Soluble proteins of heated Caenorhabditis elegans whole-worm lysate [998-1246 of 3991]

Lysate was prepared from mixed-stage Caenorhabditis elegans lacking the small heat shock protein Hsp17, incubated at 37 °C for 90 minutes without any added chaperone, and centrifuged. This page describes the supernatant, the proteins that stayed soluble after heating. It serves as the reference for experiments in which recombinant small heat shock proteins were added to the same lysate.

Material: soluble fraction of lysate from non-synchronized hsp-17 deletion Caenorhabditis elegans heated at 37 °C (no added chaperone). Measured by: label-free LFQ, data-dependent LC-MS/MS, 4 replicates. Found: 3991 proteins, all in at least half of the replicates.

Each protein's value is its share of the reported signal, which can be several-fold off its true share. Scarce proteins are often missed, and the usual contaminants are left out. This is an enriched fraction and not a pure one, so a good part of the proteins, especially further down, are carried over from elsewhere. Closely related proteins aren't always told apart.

ZK1307.1 (Uncharacterized protein ZK1307.1): 120 ppm; cpr-1 (Gut-specific cysteine proteinase): 120 ppm; lsm-8 (U6 snRNA-associated Sm-like protein LSm8): 120 ppm; rab-5 (Rab-5): 120 ppm; kin-19 (Casein kinase I isoform alpha): 120 ppm; ubc-20 (E2 ubiquitin-conjugating enzyme): 120 ppm; dnj-13 (J domain-containing protein): 120 ppm; F40F8.1 (UMP-CMP kinase 2): 120 ppm; arx-3 (Actin-related protein 2/3 complex subunit): 120 ppm; kin-1 (cAMP-dependent protein kinase): 120 ppm; cox-5A (Cytochrome c oxidase subunit 5A, mitochondrial): 120 ppm; eif-1.a (Eukaryotic translation initiation factor 4C): 120 ppm; CELE_H34C03.2 (Ubiquitin carboxyl-terminal hydrolase): 120 ppm; aipl-1 (WD_REPEATS_REGION domain-containing protein): 120 ppm; SRP54 (Signal recognition particle 54 kDa protein): 120 ppm; uaf-1 (Splicing factor U2AF 65 kDa subunit): 120 ppm; ubxn-6 (UBX domain-containing protein 6): 120 ppm; kgb-1 (GLH-binding kinase 1): 120 ppm; Y45G12B.3 (L-2-hydroxyglutarate dehydrogenase, mitochondrial): 120 ppm.
eif-3.G (Eukaryotic translation initiation factor 3 subunit G): 120 ppm; CELE_Y71H2AR.1 (Thioredoxin domain-containing protein 17): 120 ppm; xpo-1 (Importin N-terminal domain-containing protein): 120 ppm; vps-4 (Vesicle-fusing ATPase): 120 ppm; emb-5 (Suppressor of Ty 6 homolog): 120 ppm; pcyt-1 (Putative choline-phosphate cytidylyltransferase): 120 ppm; eif-3.I (Eukaryotic translation initiation factor 3 subunit I): 120 ppm; vha-16 (V-type proton ATPase subunit): 110 ppm; nra-4 (Nicotinic receptor-associated protein 4): 110 ppm; eif-3.K (Eukaryotic translation initiation factor 3 subunit K): 110 ppm; tba-4 (Tubulin alpha chain): 110 ppm; cest-35.1 (Carboxylic ester hydrolase): 110 ppm; uba-5 (Ubiquitin-like modifier-activating enzyme 5): 110 ppm; F25B5.6 (Putative folylpolyglutamate synthase): 110 ppm; drr-2 (RRM domain-containing protein): 110 ppm; ttr-31 (TransThyretin-Related family domain): 110 ppm; imb-1 (Importin N-terminal domain-containing protein): 110 ppm; bre-1 (GDP-mannose 4,6 dehydratase 1): 110 ppm; alh-13 (Probable delta-1-pyrroline-5-carboxylate synthase): 110 ppm.
dohh-1 (Deoxyhypusine hydroxylase): 110 ppm; cht-1 (Probable endochitinase): 110 ppm; ttr-44 (TransThyretin-Related family domain): 110 ppm; sucl-2 (Succinate--CoA ligase): 110 ppm; osm-11 (Notch ligand osm-11): 110 ppm; npp-20 (Protein SEC13 homolog): 110 ppm; rars-1 (Probable arginine--tRNA ligase, cytoplasmic): 110 ppm; rab-6.2 (Ras-related protein rab-6.2): 110 ppm; acox-1.1 (Acyl-coenzyme A oxidase acox-1.1): 110 ppm; eif-3.F (Eukaryotic translation initiation factor 3 subunit F): 110 ppm; rpn-12 (26S proteasome non-ATPase regulatory subunit 8): 110 ppm; fkb-5 (Peptidylprolyl isomerase): 110 ppm; let-721 (Electron transfer flavoprotein-ubiquinone oxidoreductase, mitochondrial): 110 ppm; his-24 (Histone 24): 110 ppm; ubh-1 (Ubiquitin carboxyl-terminal hydrolase): 110 ppm; acs-13 (AMP-binding domain-containing protein): 110 ppm; hpo-19 (NADH-cytochrome b5 reductase): 110 ppm; famh-136 (FAM161 homolog famh-136): 110 ppm; sams-4 (Probable S-adenosylmethionine synthase 4): 110 ppm.
rps-30 (40S ribosomal protein S30): 110 ppm; ssp-9 (Sperm-specific class P protein 9/11): 110 ppm; spp-10 (SaPosin-like Protein family): 110 ppm; gst-26 (Glutathione S-Transferase): 110 ppm; CELE_Y66D12A.9 (Proteasome activator complex subunit 3): 110 ppm; CELE_T16G1.7 (CHK domain-containing protein): 110 ppm; pab-2 (Polyadenylate-binding protein): 110 ppm; vab-10 (GAR domain-containing protein): 110 ppm; CELE_Y82E9BR.14 (GLTP domain-containing protein): 110 ppm; Y105C5B.9 (Phytanoyl-CoA dioxygenase domain-containing protein 1 homolog): 110 ppm; clu-1 (Clustered mitochondria protein homolog): 110 ppm; Y43F8C.13 (Nucleoside hydrolase): 110 ppm; ketn-1 (Kettin homolog): 110 ppm; fahd-1 (Oxaloacetate tautomerase fahd-1, mitochondrial): 110 ppm; pqn-59 (Prion-like (glutamine/asparagine-rich) domain bearing protein pqn-59): 110 ppm; golg-4 (GRIP domain-containing protein): 110 ppm; tag-196 (Cathepsin F): 110 ppm; CELE_Y17G7B.3 (Lactamase_B domain-containing protein): 100 ppm; tbc-14 (Rab-GAP TBC domain-containing protein): 100 ppm.
edc-4 (FHA domain-containing protein): 100 ppm; C35D10.6 (Aldo_ket_red domain-containing protein): 100 ppm; F14E5.2 (Golgi apparatus protein 1 homolog): 100 ppm; tcer-1 (WW domain-containing protein): 100 ppm; ttr-18 (TransThyretin-Related family domain): 100 ppm; erfa-1 (Eukaryotic peptide chain release factor subunit 1): 100 ppm; dkc-1 (Putative H/ACA ribonucleoprotein complex subunit 4): 100 ppm; CELE_F13C5.2 (Bromo domain-containing protein): 100 ppm; CELE_F55H12.4 (DB domain-containing protein): 100 ppm; CELE_F36A2.7 (Cytochrome c oxidase subunit 4): 100 ppm; CELE_M106.3 (15-oxoprostaglandin 13-reductase): 100 ppm; gsp-1 (Serine/threonine-protein phosphatase PP1-alpha): 100 ppm; CELE_Y71G12B.6 (NAD(P)-bd_dom domain-containing protein): 100 ppm; rpl-39 (Large ribosomal subunit protein eL39): 100 ppm; C33F10.14 (Semialdhyde_dh domain-containing protein): 100 ppm; cest-25 (COesterase domain-containing protein): 100 ppm; top-2 (DNA topoisomerase 2 top-2): 100 ppm; dnj-19 (DNaJ domain (Prokaryotic heat shock protein)): 100 ppm; mek-2 (Dual specificity mitogen-activated protein kinase kinase mek-2): 100 ppm.
grl-23 (GRound-Like (Grd related)): 100 ppm; nduv-2 (Probable NADH dehydrogenase [ubiquinone] flavoprotein 2, mitochondrial): 100 ppm; CELE_Y57G11B.5 (DUF19 domain-containing protein): 100 ppm; CELE_T12D8.10 (BolA family protein): 100 ppm; clik-2 (Calponin-like protein clik-2): 100 ppm; CELE_K07C5.2 (Aldo_ket_red domain-containing protein): 100 ppm; C34C12.8 (GrpE protein homolog, mitochondrial): 100 ppm; CELE_ZK1098.11 (N-acetyltransferase domain-containing protein 1): 100 ppm; aly-3 (FoP_duplication domain-containing protein): 100 ppm; unc-112 (Protein unc-112): 100 ppm; upp-1 (Uridine and thymidine phosphorylase): 99 ppm; nsun-1 (26S rRNA (cytosine-C(5))-methyltransferase nsun-1): 99 ppm; ubxn-2 (UBX domain-containing protein 2): 99 ppm; wago-1 (Argonaute protein wago-1): 98 ppm; CELE_T24B8.7 (Ubiquitin carboxyl-terminal hydrolase): 98 ppm; ZK673.2 (Probable adenylate kinase isoenzyme ZK673.2): 98 ppm; tbca-1 (Tubulin-specific chaperone A): 98 ppm; cyn-15 (PPIase cyclophilin-type domain-containing protein): 98 ppm; rpia-1 (Probable-ribose 5-phosphate isomerase): 97 ppm.
sbds-1 (Ribosome maturation protein SBDS): 97 ppm; epi-1 (Laminin-like protein epi-1): 97 ppm; C15H9.9 (Protein sleepless): 97 ppm; pmt-1 (Phosphoethanolamine N-methyltransferase 1): 97 ppm; swsn-6 (SWI/SNF nucleosome remodeling complex component): 97 ppm; haao-1 (3-hydroxyanthranilate 3,4-dioxygenase): 96 ppm; CELE_F38B6.4 (Trifunctional purine biosynthetic protein adenosine-3): 96 ppm; W09H1.5 (Enoyl-[acyl-carrier-protein] reductase, mitochondrial): 96 ppm; eif-2beta (Eukaryotic translation initiation factor 2 subunit 2): 96 ppm; CELE_E01A2.1 (GCS light chain): 96 ppm; rab-7 (Rab-7): 96 ppm; rpa-2 (RPA_C domain-containing protein): 95 ppm; C01F1.3 (NAD(P)-bd_dom domain-containing protein): 95 ppm; abcf-3 (ABC transporter, class F): 95 ppm; nft-1 (Nitrilase and fragile histidine triad fusion protein NitFhit): 95 ppm; acdh-9 (Acyl CoA DeHydrogenase): 94 ppm; snr-2 (Probable small nuclear ribonucleoprotein-associated protein B): 94 ppm; prdx-6 (Thioredoxin domain-containing protein): 94 ppm; clic-1 (Clathrin light chain): 94 ppm.
cox-4 (Cytochrome OXidase assembly protein): 94 ppm; CELE_T28H10.3 (Legumain): 94 ppm; ztf-7 (Zinc finger protein ztf-7): 94 ppm; eif-6 (Eukaryotic translation initiation factor 6): 94 ppm; ndx-4 (Bis(5'-nucleosyl)-tetraphosphatase [asymmetrical]): 92 ppm; dpy-18 (Prolyl 4-hydroxylase subunit alpha-1): 92 ppm; C01G10.7 (HpcH_HpaI domain-containing protein): 92 ppm; eif-1 (SUI1 domain-containing protein): 92 ppm; CELE_Y41C4A.32 (WD_REPEATS_REGION domain-containing protein): 91 ppm; apa-2 (AP-2 complex subunit alpha): 91 ppm; ivns-1 (BTB domain-containing protein): 91 ppm; aak-2 (5'-AMP-activated protein kinase catalytic subunit alpha-2): 91 ppm; srpa-68 (Signal recognition particle subunit SRP68): 91 ppm; prdh-1 (Proline dehydrogenase 1, mitochondrial): 91 ppm; aos-1 (SUMO-activating enzyme subunit aos-1): 91 ppm; W03F9.1 (Zinc finger protein ZPR1 homolog): 91 ppm; him-1 (Structural maintenance of chromosomes protein 1): 91 ppm; tli-1 (ToLlIp homolog): 91 ppm; pah-1 (Phenylalanine-4-hydroxylase): 90 ppm.
rnh-1.0 (Ribonuclease H1): 90 ppm; K11H3.3 (Putative tricarboxylate transport protein, mitochondrial): 90 ppm; cey-3 (CSD_1 domain-containing protein): 90 ppm; prp-21 (Pre-RNA processing 21): 90 ppm; mec-17 (Alpha-tubulin N-acetyltransferase 1): 89 ppm; map-1 (Methionine aminopeptidase): 89 ppm; CELE_F52E4.5 (Fucose-specific lectin): 89 ppm; pqn-27 (Prion-like-(Q/N-rich)-domain-bearing protein): 89 ppm; CELE_F09C3.2 (Phosphoglycolate phosphatase): 89 ppm; atg-4.1 (Cysteine protease atg-4.1): 89 ppm; bag-1 (BAG family molecular chaperone regulator 1): 89 ppm; CELE_F55G11.4 (CUB_2 domain-containing protein): 88 ppm; ppw-1 (Piwi-like protein): 88 ppm; vps-32.1 (Related to yeast Vacuolar Protein Sorting factor): 88 ppm; cytb-5.1 (Cytochrome b5 heme-binding domain-containing protein): 88 ppm; fln-2 (FiLamiN (Actin binding protein) homolog): 88 ppm; mpst-1 (Putative thiosulfate sulfurtransferase mpst-1): 88 ppm; gck-3 (Germinal center kinase 3): 87 ppm; egl-21 (Carboxypeptidase E): 87 ppm.
pfd-4 (Probable prefoldin subunit 4): 87 ppm; atgp-1 (Aamy domain-containing protein): 87 ppm; C43E11.9 (60S ribosome subunit biogenesis protein NIP7 homolog): 87 ppm; snb-1 (Synaptobrevin-1): 87 ppm; clp-7 (Calpain catalytic domain-containing protein): 87 ppm; F07F6.4 (Uncharacterized protein F07F6.4): 87 ppm; CELE_F13H8.11 (Lipase_GDSL domain-containing protein): 87 ppm; lec-4 (Galectin): 87 ppm; bpnt-1 (3(2), 5-BisPhosphate NucleoTidase 1 homolog): 87 ppm; cah-6 (Carbonic anhydrase): 86 ppm; CELE_F43C9.2 (EF-hand domain-containing protein): 86 ppm; bcat-1 (Branched-chain-amino-acid aminotransferase, cytosolic): 86 ppm; exc-13 (Excretory canal abnormal exc-13): 86 ppm; twf-2 (TWinFilin actin binding protein homolog): 86 ppm; acs-14 (Fatty Acid CoA Synthetase family): 86 ppm; pfd-2 (Prefoldin subunit 2): 86 ppm; snap-1 (SNAP (Soluble NSF Attachment Protein) homolog): 86 ppm; unc-33 (Protein unc-33): 85 ppm; unc-18 (Acetylcholine regulator unc-18): 85 ppm.
cbs-1 (Cystathionine beta-synthase cbs-1): 85 ppm; hsp-16.48 (Heat shock protein Hsp-16.48/Hsp-16.49): 85 ppm; pgl-1 (Guanyl-specific ribonuclease pgl-1): 85 ppm; pho-14 (Intestinal acid PHOsphatase): 85 ppm; CELE_ZK909.3 (HD domain-containing protein): 85 ppm; ipp-5 (Probable type I inositol 1,4,5-trisphosphate 5-phosphatase): 85 ppm; atg-3 (Autophagy-related protein 3): 85 ppm; gfat-1 (Glutamine--fructose-6-phosphate transaminase (isomerizing)): 85 ppm; arx-7 (Actin-related protein 2/3 complex subunit 5): 85 ppm; vha-20 (Vacuolar H ATPase): 84 ppm; dhs-14 (DeHydrogenases, Short chain): 84 ppm; F46B6.12 (UPF0587 protein F46B6.12): 84 ppm; spt-5 (Transcription elongation factor SPT5): 84 ppm; cox-6A (Cytochrome c oxidase subunit 6A, mitochondrial): 84 ppm; tps-2 (Alpha,alpha-trehalose-phosphate synthase [UDP-forming] 2): 84 ppm; nog-1 (Nucleolar GTP-binding protein 1): 84 ppm; nkat-3 (Aminotran_1_2 domain-containing protein): 84 ppm; tasp-1 (TASPase homolog): 83 ppm; ubc-13 (Ubiquitin-conjugating enzyme E2 13): 83 ppm.
ctg-1 (Protein ctg-1): 83 ppm; pfas-1 (Probable phosphoribosylformylglycinamidine synthase): 83 ppm; ttr-35 (TransThyretin-Related family domain): 83 ppm; vha-2 (V-type proton ATPase 16 kDa proteolipid subunit c 3): 83 ppm; egl-30 (Guanine nucleotide-binding protein subunit alpha): 83 ppm; uba-2 (SUMO-activating enzyme subunit uba-2): 83 ppm; K07C11.7 (UPF0046 protein K07C11.7): 83 ppm; eea-1 (FYVE-type domain-containing protein): 83 ppm; acox-3 (Acyl-coenzyme A oxidase acox-3): 83 ppm; ltah-1.1 (Aminopeptidase ltah-1.1): 83 ppm; phb-1 (Mitochondrial prohibitin complex protein 1): 83 ppm; mek-5 (KH domain-containing protein): 82 ppm; dcap-1 (mRNA-decapping enzyme 1): 82 ppm; CELE_H14E04.2 (Winged helix-turn-helix domain-containing protein): 82 ppm; glrx-5 (Glutaredoxin): 82 ppm; C51E3.9 (Methyltransf_11 domain-containing protein): 82 ppm; C30G12.2 (DeHydrogenases, Short chain): 82 ppm; cest-33 (Esterase cest-33): 81 ppm; scl-13 (SCP domain-containing protein): 81 ppm.
dhrs-4 (Dehydrogenase/reductase SDR family member 4): 81 ppm; cah-3 (Putative carbonic anhydrase 3): 81 ppm; rpb-8 (Probable DNA-directed RNA polymerases I, II, and III subunit RPABC3): 81 ppm; vit-3 (Vitellogenin-3): 81 ppm; cox-5b (Cytochrome OXidase assembly protein): 80 ppm; cdd-2 (Cytidine deaminase): 80 ppm; CELE_W03F8.4 (EKC/KEOPS complex subunit TPRKB): 80 ppm; nasp-1 (Protein NASP homolog 1): 80 ppm; grd-10 (Ground-like domain-containing protein): 80 ppm; CELE_F07A11.5 (Ribokinase): 80 ppm; unc-73 (Guanine nucleotide exchange factor UNC-73A): 80 ppm; C01B10.11 (DUF7596 domain-containing protein): 80 ppm; C29F7.2 (CHK domain-containing protein): 80 ppm; aly-1 (FoP_duplication domain-containing protein): 80 ppm; CELE_Y53F4B.18 (Amidase domain-containing protein): 80 ppm; mog-2 (Probable U2 small nuclear ribonucleoprotein A'): 80 ppm; ife-2 (Eukaryotic translation initiation factor 4E-2): 80 ppm; lam-1 (LAMinin related. See also lmb): 79 ppm; atx-2 (Ataxin-2 homolog): 79 ppm.
rae-1 (mRNA export factor rae-1): 79 ppm; ppw-2 (Piwi-like protein): 79 ppm.